**Eggerthella lenta DSM 2243 culture supernatant versus uninoculated EDM1 medium, no added acetate, 50 h**

The type strain of the gut bacterium Eggerthella lenta was grown anaerobically for 50 hours in defined EDM1 medium without added acetate. Its culture supernatant was compared with sterile medium incubated alongside. E. lenta does not use sugars. It gains ATP by breaking down arginine through the arginine dihydrolase route, in which arginine becomes citrulline and then ornithine.

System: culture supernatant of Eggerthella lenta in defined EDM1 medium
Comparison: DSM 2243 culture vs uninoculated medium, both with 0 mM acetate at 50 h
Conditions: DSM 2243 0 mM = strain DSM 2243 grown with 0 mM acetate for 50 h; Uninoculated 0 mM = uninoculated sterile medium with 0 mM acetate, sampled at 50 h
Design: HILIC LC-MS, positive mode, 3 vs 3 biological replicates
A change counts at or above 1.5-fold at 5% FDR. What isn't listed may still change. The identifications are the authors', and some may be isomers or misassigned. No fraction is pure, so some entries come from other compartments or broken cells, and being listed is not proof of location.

Of 89 compounds compared, 9 were higher and 1 lower in “DSM 2243 0 mM” than in “Uninoculated 0 mM”.

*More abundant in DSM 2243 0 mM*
Ornithine | 88x
Citrulline | 76x
Glutamine | 6.2x
Thymine | 3.9x
Homocitrulline | 3.5x
Glutamic acid | 3x
Dimethylarginine | 2x

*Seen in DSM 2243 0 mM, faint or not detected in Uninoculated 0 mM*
Nicotinamide riboside | 3/3 replicates
Inosine | 3/3 replicates

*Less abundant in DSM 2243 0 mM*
Adenine | 7.2x

Ornithine and citrulline rise most strongly, by roughly 88-fold and 76-fold. These are the end products of arginine deiminase and ornithine carbamoyltransferase. Glutamine and glutamic acid are also released, while adenine falls.